Tc00.1047053511821.179 (Flagellar attachment zone protein 1 conserved domain-containing protein) in Trypanosoma cruzi

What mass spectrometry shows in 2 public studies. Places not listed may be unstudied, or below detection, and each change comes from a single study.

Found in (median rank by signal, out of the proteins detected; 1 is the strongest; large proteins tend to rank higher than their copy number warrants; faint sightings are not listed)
epimastigotes: rank 140 of 7500 (1 study)
trypomastigotes: rank 150 of 3400 (1 study)
amastigotes: rank 280 of 4700 (1 study)
cultured cells: rank 1100 of 1900 (1 study)